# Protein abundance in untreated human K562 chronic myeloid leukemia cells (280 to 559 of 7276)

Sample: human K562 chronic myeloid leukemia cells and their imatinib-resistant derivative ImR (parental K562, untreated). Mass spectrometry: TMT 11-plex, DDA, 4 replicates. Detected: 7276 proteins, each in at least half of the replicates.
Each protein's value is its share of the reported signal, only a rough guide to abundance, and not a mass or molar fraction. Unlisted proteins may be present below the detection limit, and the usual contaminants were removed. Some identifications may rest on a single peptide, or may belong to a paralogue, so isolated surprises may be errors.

Gene	Description	Share (%)
H2BC13	Histone H2B type 1-L	0.071
SYPL1	Synaptophysin-like protein 1	0.07
EEF1D	Elongation factor 1-delta	0.07
ACLY	ATP-citrate synthase	0.07
RPL23A	Large ribosomal subunit protein uL23	0.07
EIF6	Eukaryotic translation initiation factor 6	0.07
RPL11	Large ribosomal subunit protein uL5	0.07
LASP1	LIM and SH3 domain protein 1	0.069
ADH5	Alcohol dehydrogenase class-3	0.069
ACIN1	Apoptotic chromatin condensation inducer in the nucleus	0.069
PSMA6	Proteasome subunit alpha type-6	0.068
HNRNPAB	Heterogeneous nuclear ribonucleoprotein A/B	0.068
GSTP1	Glutathione S-transferase P	0.068
SNRNP70	U1 small nuclear ribonucleoprotein 70 kDa	0.068
RPS20	Small ribosomal subunit protein uS10	0.068
TARS1	Threonine--tRNA ligase 1, cytoplasmic	0.068
ALDOC	Fructose-bisphosphate aldolase C	0.068
RBM12	RNA-binding protein 12	0.068
TOMM70	Mitochondrial import receptor subunit TOM70	0.068
FUBP1	Far upstream element-binding protein 1	0.067
SPN	Leukosialin	0.067
ASCC2	Activating signal cointegrator 1 complex subunit 2	0.067
CAPRIN1	Caprin-1	0.067
LAMP2	Lysosome-associated membrane glycoprotein 2	0.067
PEBP1	Phosphatidylethanolamine-binding protein 1	0.067
TRA2B	Transformer-2 protein homolog beta	0.066
EIF4B	Eukaryotic translation initiation factor 4B	0.066
G6PD	Glucose-6-phosphate 1-dehydrogenase	0.066
DDX3X	ATP-dependent RNA helicase DDX3X	0.066
H1-3	Histone H1.3	0.066
RPL27	Large ribosomal subunit protein eL27	0.066
VARS1	Valine--tRNA ligase	0.065
EIF4A3	Eukaryotic initiation factor 4A-III	0.065
SNRNP200	U5 small nuclear ribonucleoprotein 200 kDa helicase	0.065
MCM7	DNA replication licensing factor MCM7	0.065
U2AF1L5		0.065
IDH1	Isocitrate dehydrogenase [NADP] cytoplasmic	0.064
MYH9	Myosin-9	0.064
CDC37	Hsp90 co-chaperone Cdc37	0.064
AARS1	Alanine--tRNA ligase, cytoplasmic	0.064
ASNS	Asparagine synthetase [glutamine-hydrolyzing]	0.064
USP14	Ubiquitin carboxyl-terminal hydrolase 14	0.063
EIF3B	Eukaryotic translation initiation factor 3 subunit B	0.063
DDB1	DNA damage-binding protein 1	0.063
RPL10	Large ribosomal subunit protein uL16	0.063
TOP1	DNA topoisomerase 1	0.062
FERMT3	Fermitin family homolog 3	0.062
SLC25A6	ADP/ATP translocase 3	0.062
OLA1	Obg-like ATPase 1	0.061
CAPZB	F-actin-capping protein subunit beta	0.061
CALU	Calumenin	0.061
PSMD3	26S proteasome non-ATPase regulatory subunit 3	0.061
AHCY	Adenosylhomocysteinase	0.061
MCM6	DNA replication licensing factor MCM6	0.061
ALYREF	THO complex subunit 4	0.061
SLC1A5	Neutral amino acid transporter B(0)	0.061
HYOU1	Hypoxia up-regulated protein 1	0.06
USP48	Ubiquitin carboxyl-terminal hydrolase 48	0.06
LSG1	Large subunit GTPase 1 homolog	0.06
TPR	Nucleoprotein TPR	0.06
YARS1	Tyrosine--tRNA ligase, cytoplasmic	0.059
PRMT1	Protein arginine N-methyltransferase 1	0.059
WARS1	Tryptophan--tRNA ligase, cytoplasmic	0.059
RPS26	Small ribosomal subunit protein eS26	0.059
SAE1	SUMO-activating enzyme subunit 1	0.059
RPL13A	Large ribosomal subunit protein uL13	0.059
MCM2	DNA replication licensing factor MCM2	0.059
ISYNA1	Inositol-3-phosphate synthase 1	0.058
MCM5	DNA replication licensing factor MCM5	0.058
TALDO1	Transaldolase	0.058
FUS	RNA-binding protein FUS	0.058
RBM8A	RNA-binding protein 8A	0.058
PDIA6	Protein disulfide-isomerase A6	0.058
PSMA3	Proteasome subunit alpha type-3	0.058
EIF3C	Eukaryotic translation initiation factor 3 subunit C	0.058
TPT1	Translationally-controlled tumor protein	0.058
PSMD2	26S proteasome non-ATPase regulatory subunit 2	0.058
LARS1	Leucine--tRNA ligase, cytoplasmic	0.057
ARHGDIB	Rho GDP-dissociation inhibitor 2	0.057
LTN1	E3 ubiquitin-protein ligase listerin	0.057
SSBP1	Single-stranded DNA-binding protein, mitochondrial	0.057
EIF3G	Eukaryotic translation initiation factor 3 subunit G	0.057
PDCD6IP	Programmed cell death 6-interacting protein	0.057
PSMC2	26S proteasome regulatory subunit 7	0.057
ELAVL1	ELAV-like protein 1	0.057
CSDE1	Cold shock domain-containing protein E1	0.057
RHOA	Transforming protein RhoA	0.056
RPS21	Small ribosomal subunit protein eS21	0.056
HNRNPH3	Heterogeneous nuclear ribonucleoprotein H3	0.056
LAMP1	Lysosome-associated membrane glycoprotein 1	0.056
RPS24	Small ribosomal subunit protein eS24	0.055
PSMA7	Proteasome subunit alpha type-7	0.055
ACAT2	Acetyl-CoA acetyltransferase, cytosolic	0.055
NAP1L1	Nucleosome assembly protein 1-like 1	0.055
CMBL	Carboxymethylenebutenolidase homolog	0.055
HNRNPF	Heterogeneous nuclear ribonucleoprotein F	0.055
AIFM1	Apoptosis-inducing factor 1, mitochondrial	0.054
PFKP	ATP-dependent 6-phosphofructokinase, platelet type	0.054
PSMD7	26S proteasome non-ATPase regulatory subunit 7	0.054
ANXA2	Annexin A2	0.054
RAB10	Ras-related protein Rab-10	0.054
DDOST	Dolichyl-diphosphooligosaccharide--protein glycosyltransferase 48 kDa subunit	0.054
MCM4	DNA replication licensing factor MCM4	0.054
EIF2S3	Eukaryotic translation initiation factor 2 subunit 3	0.054
UQCRC1	Cytochrome b-c1 complex subunit 1, mitochondrial	0.053
KHDRBS1	KH domain-containing, RNA-binding, signal transduction-associated protein 1	0.053
RAD23B	UV excision repair protein RAD23 homolog B	0.053
APEX1	DNA repair nuclease/redox regulator APEX1	0.053
DLD	Dihydrolipoyl dehydrogenase, mitochondrial	0.053
ARHGDIA	Rho GDP-dissociation inhibitor 1	0.053
PLEC	Plectin	0.052
ACAT1	Acetyl-CoA acetyltransferase, mitochondrial	0.052
EIF3I	Eukaryotic translation initiation factor 3 subunit I	0.052
NCKAP1L	Nck-associated protein 1-like	0.052
TCP1	T-complex protein 1 subunit alpha	0.052
TARDBP	TAR DNA-binding protein 43	0.052
LMAN2	Vesicular integral-membrane protein VIP36	0.052
ATIC	Bifunctional purine biosynthesis protein ATIC	0.051
NARS1	Asparagine--tRNA ligase, cytoplasmic	0.051
BSG	Basigin	0.051
VASP	Vasodilator-stimulated phosphoprotein	0.051
RPS18	Small ribosomal subunit protein uS13	0.051
MACROH2A1	Core histone macro-H2A.1	0.051
SF3B3	Splicing factor 3B subunit 3	0.051
EMD	Emerin	0.051
PRMT5	Protein arginine N-methyltransferase 5	0.05
PHGDH	D-3-phosphoglycerate dehydrogenase	0.05
PSMB5	Proteasome subunit beta type-5	0.05
NOLC1	Nucleolar and coiled-body phosphoprotein 1	0.05
RPS27	Small ribosomal subunit protein eS27	0.05
IMMT	MICOS complex subunit MIC60	0.05
CAT	Catalase	0.05
ACO2	Aconitate hydratase, mitochondrial	0.05
RPLP2	Large ribosomal subunit protein P2	0.049
ANXA1	Annexin A1	0.049
DHX36	ATP-dependent DNA/RNA helicase DHX36	0.049
SART1	U4/U6.U5 tri-snRNP-associated protein 1	0.049
LMNB2	Lamin-B2	0.049
EFTUD2	116 kDa U5 small nuclear ribonucleoprotein component	0.049
MAP4	Microtubule-associated protein 4	0.049
RBM14	RNA-binding protein 14	0.049
TP53BP1	TP53-binding protein 1	0.049
METTL14	N(6)-adenosine-methyltransferase non-catalytic subunit METTL14	0.049
HSD17B10	3-hydroxyacyl-CoA dehydrogenase type-2	0.049
EIF5	Eukaryotic translation initiation factor 5	0.049
PSMB7	Proteasome subunit beta type-7	0.048
FBL	rRNA 2'-O-methyltransferase fibrillarin	0.048
DNAJA1	DnaJ homolog subfamily A member 1	0.048
EIF2S2	Eukaryotic translation initiation factor 2 subunit 2	0.048
CHD3	Chromodomain-helicase-DNA-binding protein 3	0.048
BOP1	Ribosome biogenesis protein BOP1	0.048
TRAP1	Heat shock protein 75 kDa, mitochondrial	0.048
RPL12	Large ribosomal subunit protein uL11	0.048
DEK	Protein DEK	0.048
SRRT	Serrate RNA effector molecule homolog	0.047
PSMB1	Proteasome subunit beta type-1	0.047
H1-10	Histone H1.10	0.047
NUCKS1	Nuclear ubiquitous casein and cyclin-dependent kinase substrate 1	0.047
FAHD2A	Oxaloacetate tautomerase FAHD2A, mitochondrial	0.047
ST13	Hsc70-interacting protein	0.047
CORO1C	Coronin-1C	0.047
ABCF2	ATP-binding cassette sub-family F member 2	0.047
NUP210	Nuclear pore membrane glycoprotein 210	0.047
PPP1CA	Serine/threonine-protein phosphatase PP1-alpha catalytic subunit	0.047
GSN	Gelsolin	0.047
NAA15	N-alpha-acetyltransferase 15, NatA auxiliary subunit	0.046
PBK	Lymphokine-activated killer T-cell-originated protein kinase	0.046
LAP3	Cytosol aminopeptidase	0.046
UQCRC2	Cytochrome b-c1 complex subunit 2, mitochondrial	0.046
SRSF4	Serine/arginine-rich splicing factor 4	0.046
SHMT2	Serine hydroxymethyltransferase, mitochondrial	0.046
AHCYL1	S-adenosylhomocysteine hydrolase-like protein 1	0.046
NAMPT	Nicotinamide phosphoribosyltransferase	0.046
CS	Citrate synthase, mitochondrial	0.046
SLC25A1	Tricarboxylate transport protein, mitochondrial	0.046
RAB27A	Ras-related protein Rab-27A	0.045
SAP18	Histone deacetylase complex subunit SAP18	0.045
STUB1	E3 ubiquitin-protein ligase CHIP	0.045
RCC2	Protein RCC2	0.045
DDX1	ATP-dependent RNA helicase DDX1	0.045
NUMA1	Nuclear mitotic apparatus protein 1	0.045
FLNC	Filamin-C	0.044
RARS1	Arginine--tRNA ligase, cytoplasmic	0.044
SMC2	Structural maintenance of chromosomes protein 2	0.044
GBE1	1,4-alpha-glucan-branching enzyme	0.044
GATD3B		0.044
SDHA	Succinate dehydrogenase [ubiquinone] flavoprotein subunit, mitochondrial	0.044
HNRNPUL2	Heterogeneous nuclear ribonucleoprotein U-like protein 2	0.044
RPL19	Large ribosomal subunit protein eL19	0.044
CD53	Leukocyte surface antigen CD53	0.044
CBSL		0.044
HADHB	Trifunctional enzyme subunit beta, mitochondrial	0.044
PICALM	Phosphatidylinositol-binding clathrin assembly protein	0.044
OXCT1	Succinyl-CoA:3-ketoacid coenzyme A transferase 1, mitochondrial	0.044
ORC2	Origin recognition complex subunit 2	0.044
SNRPD1	Small nuclear ribonucleoprotein Sm D1	0.044
LMAN1	Protein ERGIC-53	0.044
SARNP	SAP domain-containing ribonucleoprotein	0.044
SSRP1	FACT complex subunit SSRP1	0.044
FBLL1	RNA 2'-O-methyltransferase FBLL1	0.043
MAP1A	Microtubule-associated protein 1A	0.043
ACADVL	Very long-chain specific acyl-CoA dehydrogenase, mitochondrial	0.043
OXSR1	Serine/threonine-protein kinase OSR1	0.043
MAN2C1	Alpha-mannosidase 2C1	0.043
CAD	Multifunctional protein CAD	0.043
MTDH	Protein LYRIC	0.043
SCRIB	Protein scribble homolog	0.043
PSMA4	Proteasome subunit alpha type-4	0.043
TOP2A	DNA topoisomerase 2-alpha	0.043
NUP42	Nucleoporin NUP42	0.043
VDAC3	Non-selective voltage-gated ion channel VDAC3	0.043
LTV1	Protein LTV1 homolog	0.042
IARS1	Isoleucine--tRNA ligase, cytoplasmic	0.042
PPIF	Peptidyl-prolyl cis-trans isomerase F, mitochondrial	0.042
ESYT1	Extended synaptotagmin-1	0.042
ESD	S-formylglutathione hydrolase	0.042
TXNDC5	Thioredoxin domain-containing protein 5	0.042
C1QBP	Complement component 1 Q subcomponent-binding protein, mitochondrial	0.042
CNBP	CCHC-type zinc finger nucleic acid binding protein	0.042
KPNA2	Importin subunit alpha-1	0.042
CDK1	Cyclin-dependent kinase 1	0.042
SAFB	Scaffold attachment factor B1	0.042
BRD9	Bromodomain-containing protein 9	0.042
MYDGF	Myeloid-derived growth factor	0.042
RPS19	Small ribosomal subunit protein eS19	0.042
RBM39	RNA-binding protein 39	0.042
PABPC4	Polyadenylate-binding protein 4	0.041
LYAR	Cell growth-regulating nucleolar protein	0.041
CYCS	Cytochrome c	0.041
ATP1A1	Sodium/potassium-transporting ATPase subunit alpha-1	0.041
AKAP8	A-kinase anchor protein 8	0.041
CTSB	Cathepsin B	0.041
SMC4	Structural maintenance of chromosomes protein 4	0.041
ARCN1	Coatomer subunit delta	0.041
RUVBL1	RuvB-like 1	0.041
GLO1	Lactoylglutathione lyase	0.041
ATP2A2	Sarcoplasmic/endoplasmic reticulum calcium ATPase 2	0.04
CSE1L	Exportin-2	0.04
CAPN1	Calpain-1 catalytic subunit	0.04
DUT	Deoxyuridine 5'-triphosphate nucleotidohydrolase, mitochondrial	0.04
RPS17	Small ribosomal subunit protein eS17	0.04
DDX17	Probable ATP-dependent RNA helicase DDX17	0.039
DIAPH1	Protein diaphanous homolog 1	0.039
RUVBL2	RuvB-like 2	0.039
EIF3A	Eukaryotic translation initiation factor 3 subunit A	0.039
PPARD	Peroxisome proliferator-activated receptor delta	0.039
PABPN1	Polyadenylate-binding protein 2	0.039
GSPT1	Eukaryotic peptide chain release factor GTP-binding subunit ERF3A	0.039
UBA2	SUMO-activating enzyme subunit 2	0.039
IPO7	Importin-7	0.039
EIF3D	Eukaryotic translation initiation factor 3 subunit D	0.039
RPS6KA3	Ribosomal protein S6 kinase alpha-3	0.039
DCTN1	Dynactin subunit 1	0.039
TUBB2A	Tubulin beta-2A chain	0.039
COPA	Coatomer subunit alpha	0.039
COMT	Catechol O-methyltransferase	0.039
LBR	Delta(14)-sterol reductase LBR	0.038
SMARCA4	SWI/SNF-related matrix-associated actin-dependent regulator of chromatin subfamily A member 4	0.038
NFS1	Cysteine desulfurase	0.038
PHB1	Prohibitin 1	0.038
MTHFD1	C-1-tetrahydrofolate synthase, cytoplasmic	0.038
BCAP31	B-cell receptor-associated protein 31	0.038
PHF6	PHD finger protein 6	0.038
CIRBP	Cold-inducible RNA-binding protein	0.038
CDC42	Cell division control protein 42 homolog	0.038
NUMB	Protein numb homolog	0.038
PSMD1	26S proteasome non-ATPase regulatory subunit 1	0.038
ABCC4	ATP-binding cassette sub-family C member 4	0.038
PRDX6	Peroxiredoxin-6	0.038
ETF1	Eukaryotic peptide chain release factor subunit 1	0.038
ATAD3A	ATPase family AAA domain-containing protein 3A	0.038
CRKL	Crk-like protein	0.038
XPO1	Exportin-1	0.037
RPL29	Large ribosomal subunit protein eL29	0.037
SF3B2	Splicing factor 3B subunit 2	0.037
IPO5	Importin-5	0.037
PPP2CA	Serine/threonine-protein phosphatase 2A catalytic subunit alpha isoform	0.037
PRDX3	Thioredoxin-dependent peroxide reductase, mitochondrial	0.037
RPSA	Small ribosomal subunit protein uS2	0.037
SF3B1	Splicing factor 3B subunit 1	0.037